Cricetulus griseus I79_021541 (Small ribosomal subunit protein eS17)

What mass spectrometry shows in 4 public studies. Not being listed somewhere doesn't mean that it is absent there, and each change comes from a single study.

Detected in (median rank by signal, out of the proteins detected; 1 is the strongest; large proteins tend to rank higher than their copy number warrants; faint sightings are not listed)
* CHO-K1GS cells	no. 480 of 4700 (1 study)
* CHO-K1 cells	no. 540 of 4400 (3 studies, 370 to 590)

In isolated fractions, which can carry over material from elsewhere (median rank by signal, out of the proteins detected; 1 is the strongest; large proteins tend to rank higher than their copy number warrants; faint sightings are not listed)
* CHO cells, subcellular fractions pooled	no. 140 of 4600 (1 study)